# JEQ12_002549, Protein disulfide-isomerase in Ovis aries

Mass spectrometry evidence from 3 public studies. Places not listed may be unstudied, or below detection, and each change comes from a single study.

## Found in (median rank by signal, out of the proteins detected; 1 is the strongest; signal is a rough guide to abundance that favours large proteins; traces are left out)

liver [#20 of 4800 (1 study)]
lymphatic muscle cells [#23 of 770 (1 study)]

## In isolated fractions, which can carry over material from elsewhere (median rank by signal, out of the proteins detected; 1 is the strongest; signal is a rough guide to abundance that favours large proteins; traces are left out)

amniotic epithelial cells, culture medium [#90 of 2400 (1 study)]
amniotic epithelial cells, microvesicle-depleted culture medium [#96 of 2100 (1 study)]